Title: DCK, Deoxycytidine kinase in Homo sapiens [P27707] (entries 1 to 224 of 674)

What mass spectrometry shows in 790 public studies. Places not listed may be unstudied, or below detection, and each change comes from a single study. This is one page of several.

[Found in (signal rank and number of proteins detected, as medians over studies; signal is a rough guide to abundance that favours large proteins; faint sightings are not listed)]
  Ramos cells | rank 440 of 4500 (5 studies, 380 to 760)
  mobilized peripheral blood CD34+ cells | rank 660 of 8300 (1 study)
  leukemic stem/progenitor cells | rank 650 of 7800 (1 study)
  ALL-SIL cells | rank 470 of 3300 (1 study)
  NALM-6 cells | rank 760 of 8100 (1 study)
  naive B cells | rank 500 of 3300 (2 studies, 370 to 640)
  peripheral blood leukocytes | rank 580 of 4100 (1 study)
  HPB-ALL cells | rank 530 of 3200 (1 study)
  MDA-MB-231-LM2 cells | rank 710 of 5600 (1 study)
  MelJuSo cells | rank 820 of 6700 (1 study)
  SK-MEL-2 cells | rank 810 of 6600 (1 study)
  KARPAS-45 cells | rank 590 of 3400 (1 study)
  P12-ICHIKAWA cells | rank 620 of 3300 (1 study)
  thymus | rank 610 of 3100 (1 study)
  LOUCY cells | rank 680 of 3600 (1 study)
  lymphoma cell lines | rank 1100 of 9100 (1 study)
  MAST109 cells | rank 1100 of 8700 (1 study)
  Burkitt lymphoma tumor | rank 840 of 4900 (1 study)
  MOLT-16 cells | rank 700 of 3400 (1 study)
  B cells | rank 650 of 2900 (3 studies, 370 to 870)
  SUP-T1 cells | rank 640 of 2700 (2 studies, 630 to 650)
  OPM-2 cells | rank 1200 of 8100 (1 study)
  T-ALL cells | rank 1100 of 7500 (1 study)
  JeKo-1 cells | rank 970 of 5500 (1 study)
  EOL-1 cells | rank 1000 of 5900 (1 study)
  umbilical cord blood | rank 630 of 2200 (1 study)
  KCNR cells | rank 1300 of 8700 (1 study)
  PEER cells | rank 790 of 3400 (1 study)
  peripheral blood mononuclear cells | rank 1000 of 5900 (5 studies, 760 to 1400)
  ME-1 cells | rank 1000 of 5800 (1 study)
  naive T cells | rank 1000 of 5400 (1 study)
  chronic lymphocytic leukemia cells | rank 880 of 3800 (3 studies, 630 to 1300)
  activated CD4+ T cells | rank 840 of 3400 (1 study)
  Jurkat cells | rank 1100 of 5900 (18 studies, middle half 870 to 1600)
  memory T cells | rank 1100 of 5500 (1 study)
  vertebra bone marrow | rank 1100 of 5400 (1 study)
  CD34+ hematopoietic stem/progenitor cells | rank 1200 of 7000 (1 study)
  2-cell embryo | rank 1100 of 6100 (1 study)
  AML blasts | rank 1100 of 5800 (2 studies, 720 to 1500)
  CD8+ CAR-T cells | rank 1200 of 6400 (1 study)
  A375R cells | rank 1100 of 5600 (1 study)
  telencephalic organoids | rank 1200 of 5900 (1 study)
  blastocyst | rank 1200 of 5800 (1 study)
  pelvis | rank 1100 of 5400 (1 study)
  double-positive cells | rank 1200 of 5800 (1 study)
  CCRF-CEM cells | rank 940 of 3600 (1 study)
  MM.1S cells | rank 1200 of 5600 (8 studies, middle half 1000 to 1500)
  SET-2 cells | rank 1200 of 5900 (1 study)
  BLM cells | rank 1400 of 7700 (1 study)
  H460 cells | rank 1300 of 6500 (1 study)
  HMy2.C1R cells | rank 1400 of 7700 (1 study)
  podocytes | rank 820 of 2400 (1 study)
  tonsil | rank 1000 of 3600 (2 studies, 660 to 1300)
  HSB-2 cells | rank 960 of 3300 (1 study)
  PL-21 cells | rank 1300 of 5700 (1 study)
  neurons | rank 1300 of 5800 (1 study)
  bone marrow | rank 1100 of 3800 (2 studies, 1000 to 1100)
  vertebra | rank 1300 of 5700 (1 study)
  LP-1 cells | rank 1600 of 8100 (1 study)
  HL-60 cells | rank 1200 of 4600 (6 studies, 610 to 3000)
  U251 cells | rank 1400 of 6600 (2 studies, 910 to 2000)
  THP-1 cells | rank 1300 of 5500 (14 studies, middle half 1100 to 1900)
  THP-1 cells (Homo sapiens with Semliki Forest virus) | rank 1300 of 4900 (1 study)
  bone marrow leukemic blasts | rank 840 of 2200 (1 study)
  monocytes (Homo sapiens with Zika virus) | rank 970 of 2800 (1 study)
  induced regulatory T cells | rank 1100 of 3500 (1 study)
  VL-17A cells | rank 1400 of 6100 (1 study)
  HEL cells | rank 1400 of 5500 (1 study)
  CD4+ T cells | rank 1600 of 7700 (3 studies, 720 to 4800)
  SNU-C5 cells (Homo sapiens with Escherichia coli) | rank 1800 of 9100 (1 study)
  CD3+ T cells | rank 1100 of 3100 (1 study)
  OCI-Ly1 cells | rank 1700 of 7900 (1 study)
  pelvis bone marrow | rank 1400 of 5500 (1 study)
  U1 cells (Homo sapiens with Human immunodeficiency virus 1) | rank 1500 of 6400 (1 study)
  neuroblastoma cells | rank 1200 of 3800 (1 study)
  regulatory T cells | rank 1100 of 3100 (1 study)
  AML cells | rank 1500 of 5800 (4 studies, 600 to 2200)
  MV4-11 cells | rank 1600 of 6300 (6 studies, 1000 to 1900)
  Mast97 cells | rank 1800 of 8700 (1 study)
  OCI-AML2 cells | rank 1400 of 5200 (2 studies, 1300 to 1500)
  CD34+ bone marrow cells | rank 1300 of 4100 (1 study)
  MOLM-13 cells | rank 1500 of 5800 (3 studies, 1300 to 1800)
  SNU-C5 cells | rank 1800 of 8000 (1 study)
  NCI-H1568 cells | rank 1700 of 7200 (1 study)
  T24 cells | rank 1500 of 5700 (3 studies, 890 to 2400)
  Kasumi-1 cells | rank 1300 of 4500 (3 studies, 1300 to 1500)
  HD-MB03 cells | rank 1300 of 4300 (2 studies, 1000 to 1600)
  mature monocyte-derived dendritic cells | rank 1200 of 3800 (1 study)
  monocyte-derived mature dendritic cells | rank 1300 of 3900 (1 study)
  SKM-1 cells | rank 1600 of 6000 (1 study)
  OVCAR-8 cells | rank 1600 of 6000 (3 studies, 1400 to 1700)
  Hs 578T cells | rank 1500 of 5500 (1 study)
  CD4+CCR6+ T cells | rank 1400 of 5000 (1 study)
  CD8+ T cell clones | rank 1100 of 2800 (1 study)
  MM6 cells | rank 1600 of 5900 (1 study)
  KM12SM cells | rank 1700 of 6700 (1 study)
  UT-7 cells | rank 1600 of 5900 (1 study)
  hTERT RPE-1 cells | rank 1800 of 7800 (2 studies, 1200 to 2500)
  germinal vesicle oocytes | rank 1600 of 6000 (1 study)
  Merkel cell carcinoma xenograft tumor (Homo sapiens with Mus musculus) | rank 2200 of 11000 (1 study)
  T cells | rank 1300 of 3700 (7 studies, 480 to 1900)
  H441 cells | rank 1900 of 7700 (2 studies, 1600 to 2100)
  RS4;11 cells | rank 1600 of 5800 (1 study)
  HPNE cells | rank 1500 of 4900 (1 study)
  cervical squamous cell carcinoma cells | rank 1700 of 6300 (1 study)
  MOLT-4 cells | rank 1600 of 5600 (2 studies, 1400 to 1800)
  Mono-Mac-6 cells | rank 1700 of 6000 (1 study)
  OECM-1 cells | rank 1800 of 6700 (1 study)
  SaOS-2 cells | rank 1800 of 7000 (1 study)
  CD8+ T cells | rank 1100 of 2600 (3 studies, 1100 to 1800)
  ovarian clear cell carcinoma cells | rank 1700 of 6100 (1 study)
  SK-MEL-147 cells | rank 2000 of 8000 (1 study)
  hematopoietic stem cells | rank 1300 of 3500 (1 study)
  U2OS cells | rank 1800 of 6400 (15 studies, middle half 1500 to 2000)
  mature monocyte-derived dendritic cells (Homo sapiens with human herpesvirus 1) | rank 1400 of 3800 (1 study)
  iPSC-derived midbrain progenitor cells | rank 1800 of 6700 (1 study)
  mature monocyte-derived dendritic cells (Homo sapiens with human herpesvirus 2) | rank 1400 of 3800 (1 study)
  KBM-7 cells | rank 1900 of 7500 (1 study)
  ML-2 cells | rank 1700 of 5800 (1 study)
  TEX cells | rank 1800 of 6800 (1 study)
  ventricular zone | rank 1100 of 2600 (1 study)
  prostate cancer cells | rank 2200 of 9600 (1 study)
  SW620 cells | rank 1900 of 6700 (4 studies, 1600 to 2100)
  conventional CD4+ T cells | rank 1200 of 3000 (1 study)
  LNCaP cells | rank 1800 of 6300 (5 studies, 1200 to 2700)
  intermediate monocytes | rank 1500 of 4100 (1 study)
  22Rv1 cells | rank 1700 of 5600 (6 studies, 1300 to 3300)
  U-87 MG cells | rank 2000 of 7400 (3 studies, 1300 to 3500)
  stem cell-derived islets | rank 1600 of 4700 (1 study)
  U937 cells | rank 1700 of 5400 (6 studies, 1100 to 2300)
  monocyte-derived mature dendritic cells (Homo sapiens with Human alphaherpesvirus 2) | rank 1500 of 3900 (1 study)
  QBI-293 cells | rank 2000 of 7000 (1 study)
  LS174T cells | rank 1600 of 4700 (2 studies, 1200 to 2100)
  monocyte-derived mature dendritic cells (Homo sapiens with Human alphaherpesvirus 1) | rank 1500 of 3900 (1 study)
  KG-1a cells | rank 1900 of 6000 (1 study)
  SH-SY5Y cells | rank 2100 of 7500 (13 studies, middle half 1700 to 2600)
  HAP1 cells | rank 2000 of 7100 (10 studies, middle half 1800 to 2200)
  H292 cells | rank 990 of 1700 (1 study)
  MKL-1 cells (Homo sapiens with Merkel cell polyomavirus) | rank 1500 of 3900 (1 study)
  MUTZ-3 cells | rank 1600 of 4200 (1 study)
  myotubes | rank 1700 of 4800 (1 study)
  iPSC-derived microglia | rank 2000 of 6500 (3 studies, 1800 to 2000)
  LS180 cells | rank 2600 of 11000 (1 study)
  KM12C cells | rank 2000 of 6800 (1 study)
  CHLA-266 cells | rank 1300 of 2700 (1 study)
  HEK293A cells | rank 1600 of 4400 (1 study)
  microglia | rank 2100 of 7200 (1 study)
  NCI-H660 cells | rank 2400 of 9500 (1 study)
  SD-1 cells | rank 1900 of 5700 (1 study)
  WM239A cells | rank 2100 of 7200 (1 study)
  SUM159PT cells | rank 1900 of 5600 (5 studies, 1600 to 3200)
  pancreatic stellate cells | rank 1600 of 4200 (1 study)
  jejunal enteroids | rank 2100 of 6700 (1 study)
  GP2d cells | rank 2000 of 6200 (1 study)
  THP-1 macrophages | rank 1800 of 4800 (8 studies, middle half 1600 to 2300)
  SKOV3-IP1 cells | rank 2000 of 6300 (1 study)
  monocytes | rank 1400 of 2900 (4 studies, 930 to 1700)
  OCI-AML5 cells | rank 2000 of 5900 (1 study)
  PLB-985 cells | rank 2000 of 5900 (1 study)
  skull | rank 1800 of 5100 (1 study)
  MDA-MB-231 cells | rank 1800 of 4900 (30 studies, middle half 1600 to 2300)
  Ishikawa cells | rank 1900 of 5400 (2 studies, 1600 to 2200)
  OCI cells | rank 1400 of 2900 (1 study)
  RKO cells | rank 2000 of 5600 (8 studies, middle half 1700 to 2200)
  meibomian gland carcinoma cells | rank 1600 of 3800 (1 study)
  EBC-1 cells | rank 2200 of 7100 (1 study)
  acute myeloid leukemia cells | rank 1700 of 4300 (1 study)
  H1299 cells | rank 2300 of 7500 (2 studies, 2200 to 2400)
  OCI-AML3 cells | rank 1800 of 4300 (3 studies, 1200 to 1800)
  SW1463 cells | rank 2500 of 8600 (1 study)
  Capan-2 cells | rank 1900 of 4900 (1 study)
  RCC4 cells | rank 2100 of 6300 (1 study)
  peripheral blood leukemia cells | rank 2000 of 5600 (3 studies, 1700 to 2100)
  A2780 cells | rank 2300 of 7300 (3 studies, 2000 to 3200)
  triple-negative breast cancer cells | rank 1300 of 2300 (1 study)
  IMR-90 cells | rank 2300 of 7500 (1 study)
  SW480 cells | rank 2300 of 7400 (6 studies, 1700 to 4000)
  SK-N-BE(2)-C cells | rank 1900 of 4700 (1 study)
  LNCaP AI cells | rank 2200 of 6700 (1 study)
  C1R cells | rank 1300 of 2200 (1 study)
  glioblastoma cells | rank 2200 of 6400 (5 studies, 2000 to 3100)
  SIG-M5 cells | rank 2100 of 5800 (1 study)
  aortic smooth muscle cells | rank 2000 of 5300 (1 study)
  BJ-5ta cells | rank 2200 of 6400 (1 study)
  giant cell tumor of bone cells | rank 2300 of 7000 (1 study)
  LX-2 cells | rank 2400 of 7300 (2 studies)
  bone marrow plasma cells | rank 2200 of 5900 (1 study)
  monocyte-derived dendritic cells | rank 1300 of 2100 (1 study)
  K562 cells | rank 2200 of 6200 (20 studies, middle half 2000 to 2800)
  DLD-1 cells | rank 2100 of 5600 (6 studies, 1600 to 3100)
  MRC-5 cells | rank 1700 of 3500 (1 study)
  gingival fibroblasts (Homo sapiens with Human alphaherpesvirus 1) | rank 2000 of 5200 (1 study)
  WaGa cells (Homo sapiens with Merkel cell polyomavirus) | rank 1800 of 4200 (1 study)
  osteoblasts | rank 2400 of 7100 (1 study)
  SK-BR-3 cells | rank 2100 of 5700 (2 studies, 1300 to 3000)
  bone marrow mesenchymal stem cells | rank 2100 of 5500 (2 studies, 1500 to 2700)
  peripheral blood AML blasts | rank 2100 of 5500 (1 study)
  astrocytes | rank 1600 of 3200 (2 studies, 1100 to 2100)
  Ewing sarcoma xenograft tumors (Homo sapiens with Mus musculus) | rank 2200 of 5600 (1 study)
  ovarian carcinoma | rank 1900 of 4400 (1 study)
  cortical plate | rank 1500 of 2600 (1 study)
  melanoma | rank 2500 of 7300 (3 studies, 1400 to 3100)
  HT-29 cells | rank 2700 of 8300 (4 studies, 2000 to 3600)
  MFM223 and MDA-MB-231 cells | rank 2500 of 6900 (1 study)
  786-O cells | rank 1400 of 2200 (1 study)
  PeTa cells | rank 1800 of 3700 (1 study)
  293T cells (Homo sapiens with Severe acute respiratory syndrome coronavirus 2) | rank 2600 of 7600 (1 study)
  fibroblasts (Homo sapiens with human cytomegalovirus) | rank 2400 of 6600 (1 study)
  iPSC-derived macrophages | rank 2200 of 5300 (3 studies, 1500 to 2500)
  NB4 cells | rank 2100 of 4900 (2 studies, 1900 to 2300)
  Caco-2 cells (Homo sapiens with Severe acute respiratory syndrome coronavirus 2) | rank 2100 of 4900 (3 studies, 1600 to 3200)
  PNT1A cells | rank 2200 of 5300 (1 study)
  Hs 766T cells | rank 1400 of 2100 (1 study)
  SCC13 cells | rank 2000 of 4400 (1 study)
  BT-549 cells | rank 2500 of 7000 (3 studies, 2100 to 3300)
  colon cancer cells | rank 2400 of 6100 (1 study)
  HCT116 cells | rank 2300 of 5700 (28 studies, middle half 1900 to 2600)
  293T cells | rank 2700 of 7600 (1 study)
  NCI-H292 cells | rank 2400 of 6000 (1 study)
  luminal progenitor cells | rank 2400 of 5800 (1 study)
  PC-3 cells | rank 2600 of 6900 (7 studies, 1200 to 3000)
  cholangiocytes | rank 2700 of 7500 (1 study)
  CD4+ CAR-T cells | rank 2200 of 5100 (1 study)
  brain endothelial cells | rank 2900 of 8500 (1 study)